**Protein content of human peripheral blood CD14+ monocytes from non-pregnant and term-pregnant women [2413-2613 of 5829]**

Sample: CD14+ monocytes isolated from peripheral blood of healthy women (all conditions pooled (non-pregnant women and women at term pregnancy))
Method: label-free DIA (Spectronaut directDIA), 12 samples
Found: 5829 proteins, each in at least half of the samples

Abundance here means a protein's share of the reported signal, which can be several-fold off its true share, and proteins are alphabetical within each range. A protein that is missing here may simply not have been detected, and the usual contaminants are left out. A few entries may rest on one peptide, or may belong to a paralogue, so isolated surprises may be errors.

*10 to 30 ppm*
gene	protein
ACOX1	Peroxisomal acyl-coenzyme A oxidase 1
ADGRE2	Adhesion G protein-coupled receptor E2
ANKRD18B/ANKRD18A	Ankyrin repeat domain-containing protein 18B
ARHGAP18	Rho GTPase-activating protein 18
ARMC8	Armadillo repeat-containing protein 8
ARPC1A	Actin-related protein 2/3 complex subunit 1A
ARSA	Arylsulfatase A
ATRX	Transcriptional regulator ATRX
BCL7C	B-cell CLL/lymphoma 7 protein family member C
BNIP2	BCL2/adenovirus E1B 19 kDa protein-interacting protein 2
BRCC3	Lys-63-specific deubiquitinase BRCC36
BST2	Bone marrow stromal antigen 2
C11orf68	UPF0696 protein C11orf68
C2CD5	C2 domain-containing protein 5
CALU	Calumenin
CARD19	Caspase recruitment domain-containing protein 19
CARS2	Probable cysteine--tRNA ligase, mitochondrial
CCDC47	PAT complex subunit CCDC47
CD300A	CMRF35-like molecule 8
CD302	CD302 antigen
CD38	ADP-ribosyl cyclase/cyclic ADP-ribose hydrolase 1
CDC40	Pre-mRNA-processing factor 17
CDKN2AIP	CDKN2A-interacting protein
CHMP1B	Charged multivesicular body protein 1b
CHMP3	Charged multivesicular body protein 3
CLPB	Mitochondrial disaggregase
CMC1	COX assembly mitochondrial protein homolog
COMMD10	COMM domain-containing protein 10
COMMD3	COMM domain-containing protein 3
CREB1	Cyclic AMP-responsive element-binding protein 1
CRYZ	Quinone oxidoreductase
CRYZL1	Quinone oxidoreductase-like protein 1
CTDP1	RNA polymerase II subunit A C-terminal domain phosphatase
CUTC	Copper homeostasis protein cutC homolog
CXorf38	Uncharacterized protein CXorf38
CYB5R4	Cytochrome b5 reductase 4
CYLD	Ubiquitin carboxyl-terminal hydrolase CYLD
DAP3	Small ribosomal subunit protein mS29
DCAF7	DDB1- and CUL4-associated factor 7
DCUN1D1	DCN1-like protein 1
DENND3	DENN domain-containing protein 3
DHRS4	Dehydrogenase/reductase SDR family member 4
DNAJB6	DnaJ homolog subfamily B member 6
DNAJC17	DnaJ homolog subfamily C member 17
DNMT1	DNA (cytosine-5)-methyltransferase 1
DOCK9	Dedicator of cytokinesis protein 9
DPY19L1	Probable C-mannosyltransferase DPY19L1
DRG2	Developmentally-regulated GTP-binding protein 2
DUSP23	Dual specificity protein phosphatase 23
EED	Polycomb protein EED
EFL1	Elongation factor-like GTPase 1
EIPR1	EARP and GARP complex-interacting protein 1
EMC3	ER membrane protein complex subunit 3
EML3	Echinoderm microtubule-associated protein-like 3
EMP3	Epithelial membrane protein 3
EVI2B	Protein EVI2B
FUNDC2	FUN14 domain-containing protein 2
FXR1	RNA-binding protein FXR1
GCDH	Glutaryl-CoA dehydrogenase, mitochondrial
GHDC	GH3 domain-containing protein
GPAA1	GPI-anchor transamidase component GPAA1
GRK6	G protein-coupled receptor kinase 6
GTF2F2	General transcription factor IIF subunit 2
H3-3A	Histone H3.3
HAAO	3-hydroxyanthranilate 3,4-dioxygenase
HARS2	Histidine--tRNA ligase, mitochondrial
HBA1	Hemoglobin subunit alpha
HIBADH	3-hydroxyisobutyrate dehydrogenase, mitochondrial
HLA-F	HLA class I histocompatibility antigen, alpha chain F
HMGA1	High mobility group protein HMG-I/HMG-Y
HNRNPLL	Heterogeneous nuclear ribonucleoprotein L-like
IDUA	Alpha-L-iduronidase
IFT25	Intraflagellar transport protein 25 homolog
IGBP1	Immunoglobulin-binding protein 1
IGHA1	Immunoglobulin heavy constant alpha 1
IGLL5	Immunoglobulin lambda-like polypeptide 5
ILVBL	2-hydroxyacyl-CoA lyase 2
IRF2BP2	Interferon regulatory factor 2-binding protein 2
ITPR2	Inositol 1,4,5-trisphosphate-gated calcium channel ITPR2
KAT8	Histone acetyltransferase KAT8
KIAA0930	Uncharacterized protein KIAA0930
KPNA3	Importin subunit alpha-4
LAMTOR1	Ragulator complex protein LAMTOR1
LAMTOR2	Ragulator complex protein LAMTOR2
LARP1	La-related protein 1
LCK	Tyrosine-protein kinase Lck
LCLAT1	Lysocardiolipin acyltransferase 1
LGALS8	Galectin-8
LPXN	Leupaxin
LRBA	Lipopolysaccharide-responsive and beige-like anchor protein
LUC7L	Putative RNA-binding protein Luc7-like 1
MARK2	Serine/threonine-protein kinase MARK2
MARK3	MAP/microtubule affinity-regulating kinase 3
MCCC2	Methylcrotonoyl-CoA carboxylase beta chain, mitochondrial
MORC3	MORC family CW-type zinc finger protein 3
MPP1	55 kDa erythrocyte membrane protein
MTA1	Metastasis-associated protein MTA1
MTM1	Myotubularin
NAA25	N-alpha-acetyltransferase 25, NatB auxiliary subunit
NADK2	NAD kinase 2, mitochondrial
NDUFB3	NADH dehydrogenase [ubiquinone] 1 beta subcomplex subunit 3
NDUFS6	NADH dehydrogenase [ubiquinone] iron-sulfur protein 6, mitochondrial
NDUFS7	NADH dehydrogenase [ubiquinone] iron-sulfur protein 7, mitochondrial
NDUFS8	NADH dehydrogenase [ubiquinone] iron-sulfur protein 8, mitochondrial
NELFB	Negative elongation factor B
NELFCD	Negative elongation factor C/D
NHLRC2	NHL repeat-containing protein 2
NRBP1	Nuclear receptor-binding protein
NUDT2	Bis(5'-nucleosyl)-tetraphosphatase [asymmetrical]
NUDT4	Diphosphoinositol polyphosphate phosphohydrolase 2
NUP188	Nucleoporin NUP188
NUP43	Nucleoporin Nup43
NUP85	Nuclear pore complex protein Nup85
NUP98	Nuclear pore complex protein Nup98-Nup96
OGA	Protein O-GlcNAcase
P3H1	Prolyl 3-hydroxylase 1
PANK4	4'-phosphopantetheine phosphatase
PDAP1	28 kDa heat- and acid-stable phosphoprotein
PHKA2	Phosphorylase b kinase regulatory subunit alpha, liver isoform
PHKB	Phosphorylase b kinase regulatory subunit beta
PIK3R4	Phosphoinositide 3-kinase regulatory subunit 4
PIN4	Peptidyl-prolyl cis-trans isomerase NIMA-interacting 4
PLOD1	Procollagen-lysine,2-oxoglutarate 5-dioxygenase 1
PLS1	Plastin-1
PLXDC2	Plexin domain-containing protein 2
PM20D2	Xaa-Arg dipeptidase
PNN	Pinin
PNPT1	Polyribonucleotide nucleotidyltransferase 1, mitochondrial
POLE3	DNA polymerase epsilon subunit 3
POLR2E	DNA-directed RNA polymerases I, II, and III subunit RPABC1
PPIG	Peptidyl-prolyl cis-trans isomerase G
PPP2R5D	Serine/threonine-protein phosphatase 2A 56 kDa regulatory subunit delta isoform
PPWD1	Peptidylprolyl isomerase domain and WD repeat-containing protein 1
PRP4K	Serine/threonine-protein kinase PRP4 homolog
PRPF31	U4/U6 small nuclear ribonucleoprotein Prp31
PSMB6	Proteasome subunit beta type-6
PTBP3	Polypyrimidine tract-binding protein 3
RAB5B	Ras-related protein Rab-5B
RAP1GAP2	Rap1 GTPase-activating protein 2
RBBP5	Retinoblastoma-binding protein 5
RBM15	RNA-binding protein 15
RBM47	RNA-binding protein 47
RFC4	Replication factor C subunit 4
RGS14	Regulator of G-protein-signaling 14
RIC8A	Chaperone Ric-8A
RNASEH2B	Ribonuclease H2 subunit B
RPS23	Small ribosomal subunit protein uS12
RPS24	Small ribosomal subunit protein eS24
RRAS	Ras-related protein R-Ras
SARS2	Serine--tRNA ligase, mitochondrial
SCYL1	N-terminal kinase-like protein
SEC16A	Protein transport protein Sec16A
SEC24D	Protein transport protein Sec24D
SELENOH	Selenoprotein H
SEMA4A	Semaphorin-4A
SETD3	Actin-histidine N-methyltransferase
SGK3	Serine/threonine-protein kinase Sgk3
SH3GLB2	Endophilin-B2
SHMT1	Serine hydroxymethyltransferase, cytosolic
SHOC2	Leucine-rich repeat protein SHOC-2
SIGLEC14	Sialic acid-binding Ig-like lectin 14
SLC27A1	Long-chain fatty acid transport protein 1
SNRPB2	U2 small nuclear ribonucleoprotein B''
SNX18	Sorting nexin-18
SPAG9	C-Jun-amino-terminal kinase-interacting protein 4
SPNS1	Protein spinster homolog 1
SRPK2	SRSF protein kinase 2
SRSF6	Serine/arginine-rich splicing factor 6
STAM2	Signal transducing adapter molecule 2
STAT5B	Signal transducer and activator of transcription 5B
STX4	Syntaxin-4
STXBP3	Syntaxin-binding protein 3
SULT1B1	Sulfotransferase 1B1
SYNJ2BP	Synaptojanin-2-binding protein
TACC3	Transforming acidic coiled-coil-containing protein 3
TBC1D10C	Carabin
TCOF1	Treacle protein
TFCP2	Alpha-globin transcription factor CP2
TGFBI	Transforming growth factor-beta-induced protein ig-h3
THUMPD1	THUMP domain-containing protein 1
TIMM44	Mitochondrial import inner membrane translocase subunit TIM44
TIMM9	Mitochondrial import inner membrane translocase subunit Tim9
TMEM160	Transmembrane protein 160
TMEM165	Putative divalent cation/proton antiporter TMEM165
TMEM192	Transmembrane protein 192
TP53RK	EKC/KEOPS complex subunit TP53RK
TRAF3IP3	TRAF3-interacting JNK-activating modulator
TRAM1	Translocating chain-associated membrane protein 1
TRNT1	CCA tRNA nucleotidyltransferase 1, mitochondrial
UBA3	NEDD8-activating enzyme E1 catalytic subunit
UBE4A	Ubiquitin conjugation factor E4 A
UFM1	Ubiquitin-fold modifier 1
UGDH	UDP-glucose 6-dehydrogenase
VAMP2	Vesicle-associated membrane protein 2
VPS28	Vacuolar protein sorting-associated protein 28 homolog
VPS51	Vacuolar protein sorting-associated protein 51 homolog
WAPL	Wings apart-like protein homolog
WDR12	Ribosome biogenesis protein WDR12
WDR7	WD repeat-containing protein 7
XRCC1	DNA repair protein XRCC1
ZW10	Centromere/kinetochore protein zw10 homolog